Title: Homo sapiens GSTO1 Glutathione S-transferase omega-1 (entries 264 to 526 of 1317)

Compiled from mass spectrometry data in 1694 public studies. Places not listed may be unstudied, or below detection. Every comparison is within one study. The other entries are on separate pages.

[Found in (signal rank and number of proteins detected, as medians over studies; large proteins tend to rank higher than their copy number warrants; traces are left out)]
* MDA-MB-231 cells | no. 310 of 4300 (38 studies, middle half 220 to 420)
* HFFF2 cells | no. 390 of 6700 (1 study)
* MDA-MB-231-LM2 cells | no. 360 of 5600 (1 study)
* LP-1 cells | no. 430 of 8100 (1 study)
* monocyte-derived dendritic cells | no. 220 of 2100 (1 study)
* KG-1a cells | no. 370 of 6000 (1 study)
* vertebra bone marrow | no. 360 of 5400 (1 study)
* substantia nigra | no. 340 of 4800 (3 studies, 180 to 360)
* ACHN cells | no. 280 of 3400 (1 study)
* Huh7 cells | no. 390 of 6500 (14 studies, middle half 210 to 540)
* white matter | no. 250 of 2600 (5 studies, 160 to 380)
* heart left ventricle | no. 270 of 3100 (5 studies, 180 to 550)
* SK-OV-3 cells | no. 320 of 4400 (4 studies, 130 to 900)
* intrahepatic cholangiocarcinoma cell lines | no. 250 of 2700 (1 study)
* Calu-3 cells (Homo sapiens with Severe acute respiratory syndrome coronavirus 2) | no. 420 of 7400 (4 studies, 270 to 920)
* SK-N-SH cells (Homo sapiens with Severe acute respiratory syndrome coronavirus 2) | no. 340 of 4600 (1 study)
* rectal cancer | no. 310 of 4000 (1 study)
* Hs 766T cells | no. 240 of 2400 (2 studies, 220 to 260)
* 2102Ep cells | no. 280 of 3200 (1 study)
* A549 cells (Homo sapiens with Simian adenovirus Y25 with Severe acute respiratory syndrome coronavirus 2) | no. 400 of 6400 (1 study)
* HEK293 cells | no. 360 of 5400 (53 studies, middle half 310 to 420)
* skin organoid epidermis | no. 420 of 7100 (1 study)
* MRC-5 cells | no. 300 of 3500 (3 studies, 260 to 380)
* U251 cells | no. 370 of 5400 (3 studies, 320 to 840)
* SGBS preadipocytes | no. 260 of 2600 (1 study)
* A549 cells | no. 400 of 6200 (32 studies, middle half 280 to 570)
* SW480 cells | no. 410 of 6500 (9 studies, middle half 220 to 420)
* subcutaneous adipose tissue | no. 280 of 3100 (4 studies, 180 to 470)
* Ramos cells | no. 340 of 4500 (5 studies, 280 to 440)
* RD cells (Homo sapiens with Enterovirus A71) | no. 260 of 2600 (1 study)
* thyroid gland | no. 320 of 4000 (3 studies, 320 to 330)
* MUTZ-3 cells | no. 330 of 4200 (1 study)
* A1847 cells | no. 340 of 4400 (1 study)
* MelJuSo cells | no. 370 of 5000 (2 studies, 310 to 420)
* tear fluid | no. 250 of 2400 (7 studies, 110 to 390)
* PL45 cells | no. 260 of 2500 (1 study)
* OCI-AML5 cells | no. 400 of 5900 (1 study)
* perirhinal cortex | no. 360 of 4900 (1 study)
* MCF10A cells | no. 350 of 4500 (10 studies, middle half 270 to 550)
* A549-ACE2 cells (Homo sapiens with Severe acute respiratory syndrome-related coronavirus) | no. 400 of 5700 (1 study)
* HEK293T cells (Homo sapiens with Severe acute respiratory syndrome coronavirus 2) | no. 380 of 5200 (1 study)
* A375 cells | no. 390 of 5500 (15 studies, middle half 220 to 440)
* dentate gyrus | no. 370 of 4900 (1 study)
* HEL92.1.7 cells | no. 400 of 5800 (1 study)
* carotid atherosclerotic plaque | no. 290 of 3000 (2 studies)
* pancreatic islets | no. 360 of 4700 (3 studies, 190 to 420)
* NB1 cells | no. 490 of 8300 (2 studies, 240 to 730)
* HCT-15 cells | no. 410 of 5900 (2 studies, 300 to 510)
* ovarian tumor | no. 460 of 7300 (3 studies, 220 to 560)
* EOL-1 cells | no. 410 of 5900 (1 study)
* infrarenal aorta | no. 260 of 2300 (1 study)
* skin fibroblasts | no. 330 of 3800 (9 studies, middle half 280 to 500)
* trophoblast stem cells | no. 390 of 5200 (2 studies, 310 to 470)
* thoracic aorta | no. 450 of 6800 (1 study)
* right ventricle myocardium | no. 280 of 2600 (1 study)
* CD8+ T cells | no. 260 of 2400 (4 studies, 100 to 510)
* A375R cells | no. 410 of 5600 (1 study)
* peripheral blood leukocytes | no. 350 of 4100 (1 study)
* SNU-C5 cells (Homo sapiens with Escherichia coli) | no. 520 of 9100 (1 study)
* naive B cells | no. 310 of 3300 (2 studies, 100 to 520)
* CFPAC-1 cells | no. 250 of 2200 (2 studies, 250 to 260)
* PLB-985 cells | no. 420 of 5900 (1 study)
* bone marrow plasma cells | no. 380 of 4900 (2 studies, 160 to 600)
* trophectoderm stem cells | no. 300 of 3000 (1 study)
* pericytes | no. 440 of 6500 (1 study)
* ocular surface | no. 220 of 1600 (1 study)
* pancreatic stellate cells | no. 280 of 2600 (2 studies, 200 to 360)
* RS4;11 cells | no. 420 of 5800 (1 study)
* SH-SY5Y cells | no. 470 of 7100 (15 studies, middle half 270 to 790)
* HPNE cells | no. 390 of 4900 (1 study)
* ML-2 cells | no. 430 of 5800 (1 study)
* temporal cortex | no. 390 of 4800 (2 studies, 330 to 450)
* medulla oblongata | no. 310 of 2900 (1 study)
* colon submucosa/wall | no. 310 of 3000 (1 study)
* SNU-C5 cells | no. 510 of 8000 (1 study)
* BJ fibroblasts | no. 280 of 2500 (1 study)
* DAOY cells | no. 440 of 5900 (2 studies, 250 to 620)
* skin mast cells | no. 310 of 2900 (1 study)
* A431 cells | no. 450 of 6200 (4 studies, 210 to 660)
* stratum corneum | no. 340 of 3500 (1 study)
* SUIT-2 cells | no. 270 of 2300 (2 studies, 270 to 280)
* pancreatic cancer cells | no. 450 of 6300 (3 studies, 250 to 1200)
* intermediate monocytes | no. 370 of 4100 (1 study)
* HepAD38 cells | no. 380 of 4400 (1 study)
* drain fluid | no. 220 of 1500 (1 study)
* epidermis of skin equivalent | no. 350 of 3700 (1 study)
* N/TERT keratinocytes | no. 400 of 4700 (1 study)
* dorsolateral prefrontal cortex | no. 310 of 2800 (1 study)
* carotid artery | no. 210 of 1300 (2 studies, 160 to 250)
* HD-MB03 cells | no. 380 of 4300 (2 studies, 320 to 440)
* vertebral bone marrow | no. 160 of 760 (1 study)
* MIA PaCa-2 cells | no. 420 of 5100 (13 studies, middle half 330 to 530)
* hepatocyte-like cells | no. 330 of 3300 (1 study)
* colon goblet cells | no. 480 of 6800 (1 study)
* HCT116 cells | no. 430 of 5300 (33 studies, middle half 290 to 650)
* occipital artery | no. 380 of 4200 (1 study)
* cerebral cortex | no. 440 of 5500 (5 studies, 400 to 530)
* telencephalic organoids | no. 460 of 5900 (1 study)
* bone marrow stromal stem cells | no. 360 of 3700 (1 study)
* H1688 cells | no. 280 of 2200 (1 study)
* kidney tubules | no. 420 of 5000 (1 study)
* HCC1937 cells | no. 380 of 4100 (1 study)
* triple-negative breast cancer cells | no. 290 of 2300 (1 study)
* meninges | no. 320 of 2800 (2 studies, 220 to 410)
* H4 neuroglioma cells | no. 350 of 3500 (1 study)
* Capan-2 cells | no. 300 of 2400 (3 studies, 280 to 350)
* iris | no. 320 of 2800 (1 study)
* mesenchymal stem cells | no. 420 of 4800 (4 studies, 180 to 1800)
* HSB-2 cells | no. 350 of 3300 (1 study)
* HCA2 fibroblasts | no. 270 of 2000 (1 study)
* adipose tissue mast cells | no. 330 of 3000 (1 study)
* ECRF24 cells | no. 350 of 3300 (1 study)
* occipital cortex | no. 380 of 3800 (1 study)
* mammary epithelial and breast cancer cell lines | no. 400 of 4300 (1 study)
* H1792 cells | no. 330 of 2900 (1 study)
* meningioma | no. 220 of 1300 (2 studies, 160 to 280)
* entorhinal cortex | no. 430 of 4800 (1 study)
* myoblasts (Homo sapiens with Zika virus) | no. 350 of 3300 (1 study)
* iPSC-derived astrocytes (Homo sapiens with JC polyomavirus) | no. 540 of 7600 (1 study)
* THP-1 cells | no. 410 of 4400 (19 studies, middle half 290 to 670)
* mesangial cells | no. 510 of 6800 (1 study)
* RD cells | no. 540 of 7700 (2 studies, 310 to 770)
* iPSC-derived astrocytes | no. 510 of 6800 (4 studies, 170 to 1900)
* lymph node perfusate | no. 240 of 1500 (1 study)
* bone marrow mesenchymal progenitor cells | no. 370 of 3500 (1 study)
* Huh7 cells (Homo sapiens with Severe acute respiratory syndrome coronavirus 2) | no. 480 of 5900 (2 studies, 310 to 650)
* HPDE cells | no. 320 of 2500 (1 study)
* LS174T cells | no. 430 of 4700 (2 studies, 190 to 680)
* LS1034 cells | no. 560 of 7900 (1 study)
* pancreatic ductal adenocarcinoma cells | no. 240 of 1400 (1 study)
* UPMM2 cells | no. 350 of 3000 (1 study)
* LNCaP cells | no. 490 of 6000 (7 studies, 440 to 1200)
* SiHa cells (Homo sapiens with Human papillomavirus type 16) | no. 400 of 3900 (1 study)
* OCI-AML2 cells | no. 500 of 6100 (1 study)
* PANC-1 and stellate cell co-culture | no. 300 of 2200 (1 study)
* parietal cortex | no. 390 of 3700 (1 study)
* OECM-1 cells | no. 520 of 6700 (1 study)
* A-498 cells | no. 470 of 5300 (2 studies, 410 to 530)
* WPMY-1 cells | no. 360 of 3100 (1 study)
* PL-21 cells | no. 490 of 5700 (1 study)
* colon | no. 420 of 4300 (9 studies, middle half 400 to 540)
* skull | no. 420 of 4200 (2 studies, 330 to 500)
* amnion | no. 300 of 2100 (1 study)
* VL-17A cells | no. 510 of 6100 (1 study)
* medulloblastoma tumor | no. 590 of 8300 (1 study)
* UMRC-2 cells | no. 320 of 2400 (1 study)
* cultured cancer cells | no. 590 of 8300 (1 study)
* SEM cells | no. 590 of 8100 (1 study)
* SUM159PT cells | no. 490 of 5600 (5 studies, 210 to 950)
* SU-DIPGXIII cells | no. 330 of 2600 (1 study)
* articular cartilage | no. 410 of 3800 (2 studies, 190 to 620)
* SNU-387 cells | no. 520 of 6300 (2 studies, 130 to 910)
* Huh1 cells | no. 500 of 5900 (2 studies, 170 to 840)
* neural stem cells | no. 600 of 8400 (2 studies, 330 to 880)
* kidney cortex | no. 370 of 3100 (3 studies, 220 to 410)
* CA1 region of hippocampus | no. 480 of 5300 (1 study)
* skeletal muscle | no. 300 of 2100 (17 studies, middle half 240 to 380)
* hippocampal graft (Homo sapiens with Mus musculus) | no. 580 of 7600 (1 study)
* Caki-1 cells | no. 310 of 2200 (3 studies, 280 to 470)
* HAP1 cells | no. 560 of 7000 (12 studies, middle half 500 to 940)
* HGEK-16 gingival keratinocytes (Homo sapiens with Aggregatibacter aphrophilus) | no. 380 of 3300 (1 study)
* OE33 cells | no. 450 of 4600 (2 studies, 400 to 500)
* valve interstitial cells | no. 580 of 7600 (1 study)
* H460 cells | no. 460 of 4800 (2 studies, 67 to 860)
* keratinocytes | no. 430 of 4100 (6 studies, 250 to 1100)
* HaCaT cells (Homo sapiens with Human alphaherpesvirus 1) | no. 510 of 5800 (1 study)
* HFFF-TERT fibroblasts (Homo sapiens with Vaccinia virus) | no. 560 of 6900 (2 studies, 290 to 830)
* internal thoracic artery endothelial cells | no. 370 of 3000 (1 study)
* gastric cancer cell lines | no. 580 of 7500 (1 study)
* UT-7 cells | no. 520 of 5900 (1 study)
* memory T cells | no. 500 of 5500 (1 study)
* lung | no. 390 of 3200 (10 studies, middle half 360 to 600)
* HGEK-16 gingival keratinocytes (Homo sapiens with Aggregatibacter aphrophilus with Aggregatibacter actinomycetemcomitans) | no. 390 of 3300 (1 study)
* right atrial appendage | no. 430 of 3900 (1 study)
* myoblasts | no. 350 of 2700 (2 studies, 350 to 360)
* leukocytes | no. 200 of 880 (1 study)
* WM-266-4 cells | no. 340 of 2500 (1 study)
* brown adipocytes | no. 380 of 3100 (1 study)
* bronchial epithelial cells | no. 420 of 3700 (3 studies, 280 to 510)
* endometrium | no. 430 of 4000 (1 study)
* Ewing sarcoma xenograft tumors (Homo sapiens with Mus musculus) | no. 520 of 5600 (1 study)
* UPMM3 cells | no. 390 of 3200 (1 study)
* HFFF-TERT fibroblasts | no. 580 of 6900 (2 studies, 300 to 860)
* temporal lobe | no. 430 of 3800 (1 study)
* SW620 cells | no. 500 of 5000 (6 studies, 200 to 860)
* Hep3B2.1-7 cells | no. 570 of 6600 (1 study)
* ovary | no. 420 of 3600 (2 studies, 320 to 530)
* SIG-M5 cells | no. 540 of 5800 (1 study)
* ME-1 cells | no. 540 of 5800 (1 study)
* hepatic stellate cells | no. 570 of 6400 (1 study)
* Expi293F cells | no. 420 of 3400 (1 study)
* HEK293T cells | no. 520 of 5300 (46 studies, middle half 310 to 720)
* UPMD2 cells | no. 400 of 3200 (1 study)
* Caco-2 cells (Homo sapiens with Severe acute respiratory syndrome coronavirus 2) | no. 510 of 5100 (4 studies, 410 to 890)
* endometrial organoids | no. 240 of 1100 (1 study)
* cancer cell lines | no. 610 of 6900 (2 studies, 430 to 790)
* medulloblastoma | no. 640 of 7700 (2 studies, 570 to 710)
* cytotrophoblast progenitor cells | no. 400 of 2900 (1 study)
* colon organoids | no. 420 of 3300 (3 studies, 420 to 850)
* femoral artery | no. 440 of 3600 (1 study)
* luminal progenitor cells | no. 560 of 5800 (1 study)
* OCI-AML3 cells | no. 470 of 4100 (3 studies, 380 to 1900)
* DLD-1 cells | no. 480 of 4200 (8 studies, middle half 390 to 520)
* KG-1 cells | no. 570 of 6000 (1 study)
* pancreatic cancer cell lines | no. 440 of 3500 (1 study)
* iPSC-derived dopaminergic neurons | no. 690 of 8800 (1 study)
* HBEC3-KT cells | no. 500 of 4600 (1 study)
* iPSC-derived cardiomyocytes | no. 500 of 4600 (8 studies, middle half 350 to 820)
* Huh7 cells (Homo sapiens with Zika virus) | no. 320 of 1800 (1 study)
* QH cells | no. 440 of 3500 (1 study)
* differentiated SH-SY5Y cells | no. 270 of 1300 (1 study)
* LOUCY cells | no. 450 of 3600 (1 study)
* type 1 skeletal muscle fibers | no. 330 of 1900 (1 study)
* hippocampus | no. 480 of 4100 (4 studies, 340 to 890)
* induced hepatocytes | no. 580 of 5900 (1 study)
* colon mucosa | no. 460 of 3700 (4 studies, 330 to 660)
* fibroblasts | no. 570 of 5700 (6 studies, 120 to 1000)
* THP-1 macrophages (Homo sapiens with Vaccinia virus) | no. 640 of 7200 (1 study)
* cerebellum | no. 460 of 3700 (5 studies, 300 to 700)
* cardiac organoids | no. 550 of 5200 (2 studies, 400 to 700)
* urinary bladder | no. 510 of 4600 (1 study)
* acute myeloid leukemia cells | no. 500 of 4300 (1 study)
* NCI-H23 cells | no. 560 of 5400 (2 studies, 280 to 840)
* SCC61 cells | no. 440 of 3300 (1 study)
* SCC-25 cells | no. 440 of 3300 (1 study)
* TT cells | no. 690 of 8100 (1 study)
* A549-hACE2 cells | no. 630 of 6700 (1 study)
* neuroblastoma cells | no. 400 of 2700 (2 studies, 340 to 460)
* HFFF-TERT fibroblasts (Homo sapiens with Human betaherpesvirus 5) | no. 650 of 7000 (2 studies, 560 to 740)
* Huh7 cells (Homo sapiens with MERS coronavirus) | no. 640 of 6900 (1 study)
* myotubes | no. 390 of 2500 (3 studies, 340 to 650)
* oral squamous cell carcinoma | no. 530 of 4600 (1 study)
* glioblastoma | no. 470 of 3600 (7 studies, 130 to 1500)
* U2OS cells | no. 550 of 5000 (19 studies, middle half 360 to 600)
* differentiated neural progenitor cells | no. 600 of 5900 (1 study)
* prefrontal cortex | no. 320 of 1600 (3 studies, 170 to 1400)
* Huh7 cells (Homo sapiens with Poliovirus) | no. 340 of 1800 (1 study)
* prostate | no. 400 of 2500 (4 studies, 220 to 710)
* OVCAR-8 cells | no. 620 of 6000 (3 studies, 370 to 820)
* nasal mucosa | no. 390 of 2400 (2 studies, 350 to 440)
* SK-N-SH cells (Homo sapiens with West Nile virus) | no. 450 of 3200 (1 study)
* HGEK-16 gingival keratinocytes (Homo sapiens with Aggregatibacter actinomycetemcomitans) | no. 460 of 3300 (1 study)
* iPSC-derived retinal pigment epithelium | no. 700 of 7600 (1 study)
* gastric tumor tissue | no. 310 of 1500 (1 study)
* 92-1 cells | no. 440 of 2900 (1 study)
* 3D intestinal model (Homo sapiens with Entamoeba histolytica) | no. 280 of 1200 (1 study)
* LNCaP-abl cells | no. 350 of 1900 (1 study)
* naive T cells | no. 590 of 5400 (1 study)
* brain capillary | no. 160 of 390 (1 study)
* menstrual blood-derived mesenchymal stem cells | no. 290 of 1300 (1 study)
* epidermal keratinocytes | no. 440 of 2900 (3 studies, 220 to 1200)
* fibroblasts (Homo sapiens with Murine respirovirus) | no. 700 of 7300 (1 study)
* upper respiratory tract swabs (Homo sapiens with Severe acute respiratory syndrome coronavirus 2) | no. 280 of 1200 (1 study)
* HGEK-16 gingival keratinocytes | no. 450 of 3100 (1 study)
* PC-3 cells | no. 620 of 5800 (10 studies, middle half 440 to 800)
* ARPE-19 cells | no. 660 of 6600 (2 studies, 260 to 1100)
* semen | no. 350 of 1800 (1 study)
* ALL-SIL cells | no. 470 of 3300 (1 study)
* LM2 cells | no. 710 of 7400 (1 study)
* peripheral blood leukemia cells | no. 620 of 5600 (3 studies, 410 to 830)
* SK-N-SH cells (Homo sapiens with Japanese encephalitis virus) | no. 470 of 3200 (1 study)
* HK-2 cells (Homo sapiens with Severe acute respiratory syndrome coronavirus 2) | no. 540 of 4300 (1 study)
* kidney | no. 430 of 2700 (10 studies, middle half 240 to 520)